**ssb, Single-stranded DNA-binding protein, Mycobacterium tuberculosis**

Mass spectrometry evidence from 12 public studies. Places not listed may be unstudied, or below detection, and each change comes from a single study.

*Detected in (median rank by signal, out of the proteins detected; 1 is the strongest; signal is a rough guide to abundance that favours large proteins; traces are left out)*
* cultured cells — no. 150 of 2000 (11 studies, middle half 130 to 240)

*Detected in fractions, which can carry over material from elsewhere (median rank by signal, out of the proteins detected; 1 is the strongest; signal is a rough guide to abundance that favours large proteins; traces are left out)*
* cultured cells, culture medium — no. 88 of 760 (2 studies, 43 to 130)

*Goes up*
* corramycin (0.125x MIC, 5 d) vs DMSO — Mycobacterium tuberculosis H37Ra cells grown in 7H9 medium with OADC — 2x (n=4)
* acid stress pH 4.5 vs pH 6.5 — culture filtrate of Mycobacterium tuberculosis clinical isolate S169 cultures — 2.5x (n=3)